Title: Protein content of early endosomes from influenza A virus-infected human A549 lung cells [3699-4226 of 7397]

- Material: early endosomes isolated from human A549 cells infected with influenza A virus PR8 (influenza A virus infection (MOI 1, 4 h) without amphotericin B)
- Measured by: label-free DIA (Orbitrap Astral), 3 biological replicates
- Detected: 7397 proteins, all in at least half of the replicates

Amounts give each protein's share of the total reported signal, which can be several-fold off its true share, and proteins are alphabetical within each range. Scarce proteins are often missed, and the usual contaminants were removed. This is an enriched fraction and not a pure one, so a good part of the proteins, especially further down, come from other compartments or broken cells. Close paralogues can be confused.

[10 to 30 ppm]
gene,name
A4GALT,Lactosylceramide 4-alpha-galactosyltransferase
ABHD14A,Protein ABHD14A
ABRAXAS2,BRISC complex subunit Abraxas 2
ACOT1,Acyl-coenzyme A thioesterase 1
ACOT9,"Acyl-coenzyme A thioesterase 9, mitochondrial"
ACTR10,Actin-related protein 10
ACTR1A,Alpha-centractin
ADAM15,Disintegrin and metalloproteinase domain-containing protein 15
ADGRA3,Adhesion G protein-coupled receptor A3
ADGRF4,Adhesion G protein-coupled receptor F4
ADGRL3,Adhesion G protein-coupled receptor L3
ADRM1,Proteasomal ubiquitin receptor ADRM1
AGFG2,Arf-GAP domain and FG repeat-containing protein 2
AIDA,"Axin interactor, dorsalization-associated protein"
AKAP13,A-kinase anchor protein 13
AKT1S1,Proline-rich AKT1 substrate 1
AMMECR1,Nuclear protein AMMECR1
AMOTL1,Angiomotin-like protein 1
AMOTL2,Angiomotin-like protein 2
ANAPC7,Anaphase-promoting complex subunit 7
ANGEL1,Protein angel homolog 1
ANK1,Ankyrin-1
ANKMY2,Ankyrin repeat and MYND domain-containing protein 2
ANKRD50,Ankyrin repeat domain-containing protein 50
ANKRD52,Serine/threonine-protein phosphatase 6 regulatory ankyrin repeat subunit C
AP4M1,AP-4 complex subunit mu-1
APC,Adenomatous polyposis coli protein
APH1B,Gamma-secretase subunit APH-1B
APPL2,DCC-interacting protein 13-beta
ARFGEF2,Brefeldin A-inhibited guanine nucleotide-exchange protein 2
ARFIP1,Arfaptin-1
ARHGAP17,Rho GTPase-activating protein 17
ARHGAP39,Rho GTPase-activating protein 39
ARIH1,E3 ubiquitin-protein ligase ARIH1
ARMH3,Armadillo-like helical domain-containing protein 3
ASCC2,Activating signal cointegrator 1 complex subunit 2
ASS1,Argininosuccinate synthase
ATG5,Autophagy protein 5
ATP5MF,"ATP synthase F(0) complex subunit f, mitochondrial"
ATP5MJ,"ATP synthase F(0) complex subunit j, mitochondrial"
ATP5MK,"ATP synthase F(0) complex subunit k, mitochondrial"
ATP6AP2,Renin receptor
ATXN2,Ataxin-2
AZGP1,Zinc-alpha-2-glycoprotein
B4DS79,"cDNA FLJ56828, highly similar to Adapter-relatedprotein complex 1 beta-1 subunit"
BBS7,BBSome complex member BBS7
BCAR1,Breast cancer anti-estrogen resistance protein 1
BCL10,B-cell lymphoma/leukemia 10
BICC1,Protein bicaudal C homolog 1
BICD1,Protein bicaudal D homolog 1
BLOC1S3,Biogenesis of lysosome-related organelles complex 1 subunit 3
BMERB1,bMERB domain-containing protein 1
BOP1,Ribosome biogenesis protein BOP1
BPNT1,"3'(2'),5'-bisphosphate nucleotidase 1"
BRAT1,Integrator complex assembly factor BRAT1
BTN3A3,Butyrophilin subfamily 3 member A3
C6orf120,UPF0669 protein C6orf120
CAMK2G,Calcium/calmodulin-dependent protein kinase type II subunit gamma
CAMSAP1,Calmodulin-regulated spectrin-associated protein 1
CAP2,Adenylyl cyclase-associated protein 2
CAPNS2,Calpain small subunit 2
CASD1,N-acetylneuraminate (7)9-O-acetyltransferase
CC2D1A,Coiled-coil and C2 domain-containing protein 1A
CC2D2A,Coiled-coil and C2 domain-containing protein 2A
CCDC25,Coiled-coil domain-containing protein 25
CCDC51,Mitochondrial potassium channel
CCDC86,Coiled-coil domain-containing protein 86
CD14,Monocyte differentiation antigen CD14
CDC23,Cell division cycle protein 23 homolog
CDK12,Cyclin-dependent kinase 12
CENPB,Major centromere autoantigen B
CEP170,Centrosomal protein of 170 kDa
CERT1,Ceramide transfer protein
CES1,Liver carboxylesterase 1
CFB,Complement factor B
CGAS,Cyclic GMP-AMP synthase
CGGBP1,CGG triplet repeat-binding protein 1
CHD1L,Chromodomain-helicase-DNA-binding protein 1-like
CHPF,Chondroitin sulfate synthase 2
CHST12,Carbohydrate sulfotransferase 12
CHUK,Inhibitor of nuclear factor kappa-B kinase subunit alpha
CIBAR1,CBY1-interacting BAR domain-containing protein 1
CKB,Creatine kinase B-type
CLEC16A,Protein CLEC16A
CLIC4,Chloride intracellular channel protein 4
CLPX,"ATP-dependent clpX-like chaperone, mitochondrial"
CNKSR2,Connector enhancer of kinase suppressor of ras 2
CNOT10,CCR4-NOT transcription complex subunit 10
CNOT3,CCR4-NOT transcription complex subunit 3
COCH,Cochlin
COG1,Conserved oligomeric Golgi complex subunit 1
COG2,Conserved oligomeric Golgi complex subunit 2
COMMD6,COMM domain-containing protein 6
CORO2A,Coronin-2A
COX5A,"Cytochrome c oxidase subunit 5A, mitochondrial"
COX7A2L,"Cytochrome c oxidase subunit 7A2-like, mitochondrial"
CRIP2,Cysteine-rich protein 2
CSTF2T,Cleavage stimulation factor subunit 2 tau variant
CTBS,Di-N-acetylchitobiase
CTDSP1,Carboxy-terminal domain RNA polymerase II polypeptide A small phosphatase 1
CTNNBL1,Beta-catenin-like protein 1
CTU2,Cytoplasmic tRNA 2-thiolation protein 2
CUL5,Cullin-5
CYC1,"Cytochrome c1, heme protein, mitochondrial"
CYP2U1,Cytochrome P450 2U1
CYSRT1,Cysteine-rich tail protein 1
DAP3,Small ribosomal subunit protein mS29
DBI,Acyl-CoA-binding protein
DCAF7,DDB1- and CUL4-associated factor 7
DDX3Y,ATP-dependent RNA helicase DDX3Y
DDX41,Probable ATP-dependent RNA helicase DDX41
DDX51,ATP-dependent RNA helicase DDX51
DDX56,Probable ATP-dependent RNA helicase DDX56
DENND1A,DENN domain-containing protein 1A
DESI2,Deubiquitinase DESI2
DHX30,ATP-dependent RNA helicase DHX30
DHX32,Putative pre-mRNA-splicing factor ATP-dependent RNA helicase DHX32
DHX36,ATP-dependent DNA/RNA helicase DHX36
DIAPH2,Protein diaphanous homolog 2
DLG3,Disks large homolog 3
DNAJB9,DnaJ homolog subfamily B member 9
DNMT1,DNA (cytosine-5)-methyltransferase 1
DPY19L4,Probable C-mannosyltransferase DPY19L4
DUSP12,Dual specificity protein phosphatase 12
DVL2,Segment polarity protein dishevelled homolog DVL-2
DYSF,Dysferlin
ECHS1,"Enoyl-CoA hydratase, mitochondrial"
ECI1,"Enoyl-CoA delta isomerase 1, mitochondrial"
EDA2R,Tumor necrosis factor receptor superfamily member 27
EDEM2,ER degradation-enhancing alpha-mannosidase-like protein 2
EFL1,Elongation factor-like GTPase 1
ELAC2,Zinc phosphodiesterase ELAC protein 2
ELMO2,Engulfment and cell motility protein 2
ENO2,Gamma-enolase
EPB41L4A,Band 4.1-like protein 4A
EXD2,Exonuclease 3'-5' domain-containing protein 2
EXOSC7,Exosome complex component RRP42
FAHD2A,"Oxaloacetate tautomerase FAHD2A, mitochondrial"
FAM162A,Protein FAM162A
FAM20C,Extracellular serine/threonine protein kinase FAM20C
FAM50A,Protein FAM50A
FAM89A,Protein FAM89A
FAT4,Protocadherin Fat 4
FBXL18,F-box/LRR-repeat protein 18
FCHO2,F-BAR domain only protein 2
FHIP2A,FHF complex subunit HOOK interacting protein 2A
FKBP5,Peptidyl-prolyl cis-trans isomerase FKBP5
FLCN,Folliculin
FMNL3,Formin-like protein 3
FNTA,Protein farnesyltransferase/geranylgeranyltransferase type-1 subunit alpha
FOCAD,Focadhesin
GASK1B,Golgi-associated kinase 1B
GCNT1,"Beta-1,3-galactosyl-O-glycosyl-glycoprotein beta-1,6-N-acetylglucosaminyltransferase"
GDA,Guanine deaminase
GDPD1,Lysophospholipase D GDPD1
GGA2,ADP-ribosylation factor-binding protein GGA2
GLIPR1,Glioma pathogenesis-related protein 1
GLS,"Glutaminase kidney isoform, mitochondrial"
GMDS,"GDP-mannose 4,6 dehydratase"
GNL2,Nucleolar GTP-binding protein 2
GNPAT,Dihydroxyacetone phosphate acyltransferase
GNPDA2,Glucosamine-6-phosphate deaminase 2
GNPTG,N-acetylglucosamine-1-phosphotransferase subunit gamma
GRB10,Growth factor receptor-bound protein 10
GRIPAP1,GRIP1-associated protein 1
GRWD1,Glutamate-rich WD repeat-containing protein 1
GSDMD,Gasdermin-D
GTF2H1,General transcription factor IIH subunit 1
GTF3C3,General transcription factor 3C polypeptide 3
HABP4,Intracellular hyaluronan-binding protein 4
HEATR5A,HEAT repeat-containing protein 5A
HEBP1,Heme-binding protein 1
HELZ2,3'-5' exoribonuclease HELZ2
HERC4,Probable E3 ubiquitin-protein ligase HERC4
HGH1,Protein HGH1 homolog
HNRNPF,Heterogeneous nuclear ribonucleoprotein F
HOMER1,Homer protein homolog 1
HOOK3,Protein Hook homolog 3
HSD17B10,3-hydroxyacyl-CoA dehydrogenase type-2
HSD17B8,(3R)-3-hydroxyacyl-CoA dehydrogenase
IFI30,Gamma-interferon-inducible lysosomal thiol reductase
IL17RA,Interleukin-17 receptor A
INPP5K,Inositol polyphosphate 5-phosphatase K
IRAK1,Interleukin-1 receptor-associated kinase 1
ISOC1,Isochorismatase domain-containing protein 1
JAK2,Tyrosine-protein kinase JAK2
JOSD1,Josephin-1
KAT7,Histone acetyltransferase KAT7
KATNA1,Katanin p60 ATPase-containing subunit A1
KCTD5,BTB/POZ domain-containing protein KCTD5
KDELR3,ER lumen protein-retaining receptor 3
KIF15,Kinesin-like protein KIF15
KIF23,Kinesin-like protein KIF23
KIF3A,Kinesin-like protein KIF3A
KIF4A,Chromosome-associated kinesin KIF4A
KIFAP3,Kinesin-associated protein 3
KNTC1,Kinetochore-associated protein 1
LACTB,"Serine beta-lactamase-like protein LACTB, mitochondrial"
LAMC2,Laminin subunit gamma-2
LAMTOR5,Ragulator complex protein LAMTOR5
LGMN,Legumain
LHFPL2,LHFPL tetraspan subfamily member 2 protein
LIFR,Leukemia inhibitory factor receptor
LIG3,DNA ligase 3
LINGO1,Leucine-rich repeat and immunoglobulin-like domain-containing nogo receptor-interacting protein 1
LRATD2,Protein LRATD2
LRRFIP2,Leucine-rich repeat flightless-interacting protein 2
LTBP2,Latent-transforming growth factor beta-binding protein 2
LTBP4,Latent-transforming growth factor beta-binding protein 4
MACROH2A2,Core histone macro-H2A.2
MAGI1,"Membrane-associated guanylate kinase, WW and PDZ domain-containing protein 1"
MAN2C1,Alpha-mannosidase 2C1
MAP2K6,Dual specificity mitogen-activated protein kinase kinase 6
MARCHF5,E3 ubiquitin-protein ligase MARCHF5
MB21D2,Nucleotidyltransferase MB21D2
MCTS1,Malignant T-cell-amplified sequence 1
MDP1,Magnesium-dependent phosphatase 1
ME2,"NAD-dependent malic enzyme, mitochondrial"
MED13L,Mediator of RNA polymerase II transcription subunit 13-like
MED25,Mediator of RNA polymerase II transcription subunit 25
METTL26,Methyltransferase-like 26
MFHAS1,Malignant fibrous histiocytoma-amplified sequence 1
MFSD14B,Hippocampus abundant transcript-like protein 1
MFSD3,Major facilitator superfamily domain-containing protein 3
MFSD4B,Sodium-dependent glucose transporter 1
MIOS,GATOR2 complex protein MIOS
MKS1,Tectonic-like complex member MKS1
MLF2,Myeloid leukemia factor 2
MMP16,Matrix metalloproteinase-16
MMP24,Matrix metalloproteinase-24
MMS19,MMS19 nucleotide excision repair protein homolog
MON2,Protein MON2 homolog
MOV10,Helicase MOV-10
MPP7,MAGUK p55 subfamily member 7
MRAS,Ras-related protein M-Ras
MRE11,Double-strand break repair protein MRE11
MRM3,"rRNA methyltransferase 3, mitochondrial"
MRPL1,Large ribosomal subunit protein uL1m
MRPS27,Small ribosomal subunit protein mS27
MRPS28,Small ribosomal subunit protein bS1m
MRPS5,Small ribosomal subunit protein uS5m
MTHFS,5-formyltetrahydrofolate cyclo-ligase
MTM1,Myotubularin
MTMR4,"Phosphatidylinositol-3,5-bisphosphate 3-phosphatase MTMR4"
MTUS1,Microtubule-associated tumor suppressor 1
MTX1,Metaxin-1
MTX2,Metaxin-2
MYCBP,c-Myc-binding protein
MYO15B,Unconventional myosin-XVB
NAA10,N-alpha-acetyltransferase 10
NAA35,"N-alpha-acetyltransferase 35, NatC auxiliary subunit"
NAA60,N-alpha-acetyltransferase 60
NANS,N-acetylneuraminate-9-phosphate synthase
NAV2,Neuron navigator 2
NDRG1,Protein NDRG1
NDUFA12,NADH dehydrogenase [ubiquinone] 1 alpha subcomplex subunit 12
NDUFB5,"NADH dehydrogenase [ubiquinone] 1 beta subcomplex subunit 5, mitochondrial"
NDUFB6,NADH dehydrogenase [ubiquinone] 1 beta subcomplex subunit 6
NDUFS2,"NADH dehydrogenase [ubiquinone] iron-sulfur protein 2, mitochondrial"
NDUFS5,NADH dehydrogenase [ubiquinone] iron-sulfur protein 5
NDUFV2,"NADH dehydrogenase [ubiquinone] flavoprotein 2, mitochondrial"
NEK9,Serine/threonine-protein kinase Nek9
NELFA,Negative elongation factor A
NEU2,Sialidase-2
NEU3,Sialidase-3
NFU1,"NFU1 iron-sulfur cluster scaffold homolog, mitochondrial"
NHLRC2,NHL repeat-containing protein 2
NHSL2,NHS-like protein 2
NIBAN1,Protein Niban 1
NKAP,NF-kappa-B-activating protein
NMI,N-myc-interactor
NOL11,Nucleolar protein 11
NPEPL1,Probable aminopeptidase NPEPL1
NR3C1,Glucocorticoid receptor
NSMCE1,Non-structural maintenance of chromosomes element 1 homolog
NT5C3A,Cytosolic 5'-nucleotidase 3A
NT5DC1,5'-nucleotidase domain-containing protein 1
NUAK2,NUAK family SNF1-like kinase 2
NUDT1,Oxidized purine nucleoside triphosphate hydrolase
NUP35,Nucleoporin NUP35
NUP54,Nucleoporin p54
NUP85,Nuclear pore complex protein Nup85
NUP88,Nuclear pore complex protein Nup88
NUSAP1,Nucleolar and spindle-associated protein 1
OAF,Out at first protein homolog
OCIAD2,OCIA domain-containing protein 2
OSBPL10,Oxysterol-binding protein-related protein 10
OTULINL,Inactive ubiquitin thioesterase OTULINL
OXSR1,Serine/threonine-protein kinase OSR1
P4HTM,Transmembrane prolyl 4-hydroxylase
PACS1,Phosphofurin acidic cluster sorting protein 1
PAIP1,Polyadenylate-binding protein-interacting protein 1
PALD1,Paladin
PALM3,Paralemmin-3
PAM16,Coronin
PARN,Poly(A)-specific ribonuclease PARN
PARP16,Protein mono-ADP-ribosyltransferase PARP16
PARVB,Beta-parvin
PATL1,Protein PAT1 homolog 1
PCDH9,Protocadherin-9
PCYT1A,Choline-phosphate cytidylyltransferase A
PDCD4,Programmed cell death protein 4
PDGFD,Platelet-derived growth factor D
PDPK1,3-phosphoinositide-dependent protein kinase 1
PDRG1,p53 and DNA damage-regulated protein 1
PDS5B,Sister chromatid cohesion protein PDS5 homolog B
PEX14,Peroxisomal membrane protein PEX14
PGM2,Phosphopentomutase
PHACTR4,Phosphatase and actin regulator 4
PHYH,"Phytanoyl-CoA dioxygenase, peroxisomal"
PIGA,Phosphatidylinositol N-acetylglucosaminyltransferase subunit A
PIGB,"GPI alpha-1,2-mannosyltransferase 3"
PIGN,GPI ethanolamine phosphate transferase 1
PIGW,Glucosaminyl-phosphatidylinositol-acyltransferase PIGW
PIK3CA,"Phosphatidylinositol 4,5-bisphosphate 3-kinase catalytic subunit alpha isoform"
PIP4K2A,Phosphatidylinositol 5-phosphate 4-kinase type-2 alpha
PITHD1,PITH domain-containing protein 1
PKN1,Serine/threonine-protein kinase N1
PKN3,Serine/threonine-protein kinase N3
PLEKHA1,Pleckstrin homology domain-containing family A member 1
PLEKHG4,Puratrophin-1
PLPP2,Phospholipid phosphatase 2
PLRG1,Pleiotropic regulator 1
PNKP,Bifunctional polynucleotide phosphatase/kinase
PNPT1,"Polyribonucleotide nucleotidyltransferase 1, mitochondrial"
POFUT2,GDP-fucose protein O-fucosyltransferase 2
POMGNT2,"Protein O-linked-mannose beta-1,4-N-acetylglucosaminyltransferase 2"
POMP,Proteasome maturation protein
POTEKP,Putative beta-actin-like protein 3
PPID,Peptidyl-prolyl cis-trans isomerase D
PPL,Periplakin
PPM1B,Protein phosphatase 1B
PPP1R12C,Protein phosphatase 1 regulatory subunit 12C
PPP4C,Serine/threonine-protein phosphatase 4 catalytic subunit
PRICKLE2,Prickle-like protein 2
PRIM2,DNA primase large subunit
PRKAR2B,cAMP-dependent protein kinase type II-beta regulatory subunit
PRKCI,Protein kinase C iota type
PRKRA,Interferon-inducible double-stranded RNA-dependent protein kinase activator A
PRP4K,Serine/threonine-protein kinase PRP4 homolog
PSME3IP1,PSME3-interacting protein
PTER,N-acetyltaurine hydrolase
PTGR2,Prostaglandin reductase 2
PTK2B,Protein-tyrosine kinase 2-beta
PTPN14,Tyrosine-protein phosphatase non-receptor type 14
PWP2,Periodic tryptophan protein 2 homolog
PXYLP1,2-phosphoxylose phosphatase 1
QKI,KH domain-containing RNA-binding protein QKI
RAB11FIP2,Rab11 family-interacting protein 2
RAB39A,Ras-related protein Rab-39A
RABEPK,Rab9 effector protein with kelch motifs
RABGEF1,Rab5 GDP/GTP exchange factor
RALBP1,RalA-binding protein 1
RAP1GDS1,Rap1 GTPase-GDP dissociation stimulator 1
RAPH1,Ras-associated and pleckstrin homology domains-containing protein 1
RASA1,Ras GTPase-activating protein 1
RAVER1,"Ribonucleoprotein, PTB binding 1"
RBM15,RNA-binding protein 15
RBM17,Splicing factor 45
RBM22,Pre-mRNA-splicing factor RBM22
RBM26,RNA-binding protein 26
RBM27,RNA-binding protein 27
RBM28,RNA-binding protein 28
RBM47,RNA-binding protein 47
RBM7,RNA-binding protein 7
RBM8A,RNA-binding protein 8A
RCN2,Reticulocalbin-2
RELA,Transcription factor p65
RELCH,RAB11-binding protein RELCH
RELT,Tumor necrosis factor receptor superfamily member 19L
RFC1,Replication factor C subunit 1
RFC3,Replication factor C subunit 3
RHOU,Rho-related GTP-binding protein RhoU
RHOV,Rho-related GTP-binding protein RhoV
RIC8A,Chaperone Ric-8A
RIOX2,Ribosomal oxygenase 2
RIPK4,Receptor-interacting serine/threonine-protein kinase 4
RIPOR1,Rho family-interacting cell polarization regulator 1
RNF185,E3 ubiquitin-protein ligase RNF185
RNF41,E3 ubiquitin-protein ligase NRDP1
RNF5,E3 ubiquitin-protein ligase RNF5
RNMT,mRNA cap guanine-N(7) methyltransferase
RPA2,Replication protein A 32 kDa subunit
RPA3,Replication protein A 14 kDa subunit
RPF1,Ribosome production factor 1
RPS4Y1,"Small ribosomal subunit protein eS4, Y isoform 1"
RPS5,Small ribosomal subunit protein uS7
RRP1B,Ribosomal RNA processing protein 1 homolog B
RSPO3,R-spondin-3
RTF1,RNA polymerase-associated protein RTF1 homolog
RTN2,Reticulon-2
RUSC1,AP-4 complex accessory subunit RUSC1
S100A11,Protein S100-A11
S100A3,Protein S100-A3
SAP18,Histone deacetylase complex subunit SAP18
SAP30BP,SAP30-binding protein
SARAF,Store-operated calcium entry-associated regulatory factor
SART1,U4/U6.U5 tri-snRNP-associated protein 1
SCAMP5,Secretory carrier-associated membrane protein 5
SCAP,Sterol regulatory element-binding protein cleavage-activating protein
SCRN1,Secernin-1
SCRN2,Secernin-2
SDHA,"Succinate dehydrogenase [ubiquinone] flavoprotein subunit, mitochondrial"
SEC61A2,Protein transport protein Sec61 subunit alpha isoform 2
SENP3,Sentrin-specific protease 3
SERPINB2,Plasminogen activator inhibitor 2
SERPINB7,Serpin B7
SETD7,Histone-lysine N-methyltransferase SETD7
SH3GLB2,Endophilin-B2
SHB,SH2 domain-containing adapter protein B
SHROOM3,Protein Shroom3
SKIC8,Superkiller complex protein 8
SLC16A5,Monocarboxylate transporter 6
SLC25A4,ADP/ATP translocase 1
SLC29A4,Equilibrative nucleoside transporter 4
SLC35A5,UDP-sugar transporter protein SLC35A5
SLC43A2,Large neutral amino acids transporter small subunit 4
SLC4A11,Solute carrier family 4 member 11
SLC7A6,Y+L amino acid transporter 2
SLFN5,Schlafen family member 5
SLIRP,"SRA stem-loop-interacting RNA-binding protein, mitochondrial"
SMARCA5,SWI/SNF-related matrix-associated actin-dependent regulator of chromatin subfamily A member 5
SMARCAL1,SWI/SNF-related matrix-associated actin-dependent regulator of chromatin subfamily A-like protein 1
SMO,Protein smoothened
SMPDL3A,Cyclic GMP-AMP phosphodiesterase SMPDL3A
SMPDL3B,Acid sphingomyelinase-like phosphodiesterase 3b
SMURF2,E3 ubiquitin-protein ligase SMURF2
SNF8,Vacuolar-sorting protein SNF8
SNRPE,Small nuclear ribonucleoprotein E
SNX33,Sorting nexin-33
SNX9,Sorting nexin-9
SPHK2,Sphingosine kinase 2
SPRED1,"Sprouty-related, EVH1 domain-containing protein 1"
SRGAP1,SLIT-ROBO Rho GTPase-activating protein 1
SRRT,Serrate RNA effector molecule homolog
SRSF11,Serine/arginine-rich splicing factor 11
STAMBPL1,AMSH-like protease
STIM2,Stromal interaction molecule 2
STRN4,Striatin-4
SUGP1,SURP and G-patch domain-containing protein 1
SUPT5H,Transcription elongation factor SPT5
SYNM,Synemin
TAB1,TGF-beta-activated kinase 1 and MAP3K7-binding protein 1
TAGLN,Transgelin
TAOK2,Serine/threonine-protein kinase TAO2
TBC1D10A,TBC1 domain family member 10A
TCTN1,Tectonic-1
TEDC1,Tubulin epsilon and delta complex protein 1
TES,Testin
TFAM,"Transcription factor A, mitochondrial"
THG1L,Probable tRNA(His) guanylyltransferase
THOC2,THO complex subunit 2
THSD1,Thrombospondin type-1 domain-containing protein 1
TIMM29,Mitochondrial import inner membrane translocase subunit Tim29
TIMM44,Mitochondrial import inner membrane translocase subunit TIM44
TMEM135,Transmembrane protein 135
TMEM222,Transmembrane protein 222
TMEM263,Transmembrane protein 263
TMEM41A,Transmembrane protein 41A
TMEM68,DGAT1/2-independent enzyme synthesizing storage lipids
TOMM5,Mitochondrial import receptor subunit TOM5 homolog
TOP2B,DNA topoisomerase 2-beta
TOP3B,DNA topoisomerase 3-beta-1
TP53BP1,TP53-binding protein 1
TPX2,Targeting protein for Xklp2
TRA2A,Transformer-2 protein homolog alpha
TRAF3,TNF receptor-associated factor 3
TRAPPC10,Trafficking protein particle complex subunit 10
TRAPPC12,Trafficking protein particle complex subunit 12
TRAPPC14,Trafficking protein particle complex subunit 14
TRAPPC2/TRAPPC2B,Trafficking protein particle complex subunit 2
TRAPPC5,Trafficking protein particle complex subunit 5
TREX1,Three-prime repair exonuclease 1
TRIP10,Cdc42-interacting protein 4
TRIP4,Activating signal cointegrator 1
TRIP6,Thyroid receptor-interacting protein 6
TRUB1,Pseudouridylate synthase TRUB1
TSFM,"Elongation factor Ts, mitochondrial"
TSR3,18S rRNA aminocarboxypropyltransferase
TTC27,Tetratricopeptide repeat protein 27
TTI2,TELO2-interacting protein 2
TTLL12,Tubulin--tyrosine ligase-like protein 12
TUBGCP2,Gamma-tubulin complex component 2
TUBGCP3,Gamma-tubulin complex component 3
TXNDC17,Thioredoxin domain-containing protein 17
TYMP,Thymidine phosphorylase
TYRO3,Tyrosine-protein kinase receptor TYRO3
UBA6,Ubiquitin-like modifier-activating enzyme 6
UBASH3B,Ubiquitin-associated and SH3 domain-containing protein B
UBE2G1,Ubiquitin-conjugating enzyme E2 G1
UBE2J1,Ubiquitin-conjugating enzyme E2 J1
UBE2S,Ubiquitin-conjugating enzyme E2 S
UBLCP1,Ubiquitin-like domain-containing CTD phosphatase 1
UCHL1,Ubiquitin carboxyl-terminal hydrolase isozyme L1
ULBP1,UL16-binding protein 1
ULK1,Serine/threonine-protein kinase ULK1
UPF2,Regulator of nonsense transcripts 2
URI1,Unconventional prefoldin RPB5 interactor 1
USP12,Ubiquitin carboxyl-terminal hydrolase 12
USP15,Ubiquitin carboxyl-terminal hydrolase 15
USP32,Ubiquitin carboxyl-terminal hydrolase 32
UTP20,Small subunit processome component 20 homolog
UTP3,Something about silencing protein 10
UTP4,U3 small nucleolar RNA-associated protein 4 homolog
UXT,Protein UXT
VANGL2,Vang-like protein 2
VCPIP1,Deubiquitinating protein VCPIP1
VPS33B,Vacuolar protein sorting-associated protein 33B
VPS37A,Vacuolar protein sorting-associated protein 37A
VPS52,Vacuolar protein sorting-associated protein 52 homolog
WAC,WW domain-containing adapter protein with coiled-coil
WDHD1,WD repeat and HMG-box DNA-binding protein 1
WDR3,WD repeat-containing protein 3
WDR6,tRNA (34-2'-O)-methyltransferase regulator WDR6
WDR72,WD repeat-containing protein 72
WDR74,WD repeat-containing protein 74
WDR82,WD repeat-containing protein 82
WIPF2,WAS/WASL-interacting protein family member 2
WWP2,NEDD4-like E3 ubiquitin-protein ligase WWP2
XPNPEP1,Xaa-Pro aminopeptidase 1
YTHDC2,3'-5' RNA helicase YTHDC2
YTHDF3,YTH domain-containing family protein 3
ZCCHC8,Zinc finger CCHC domain-containing protein 8
ZFYVE19,Abscission/NoCut checkpoint regulator
ZFYVE21,Zinc finger FYVE domain-containing protein 21
ZNF622,Cytoplasmic 60S subunit biogenesis factor ZNF622
ZNG1B/ZNG1A,Zinc-regulated GTPase metalloprotein activator 1B
ZNRF3,E3 ubiquitin-protein ligase ZNRF3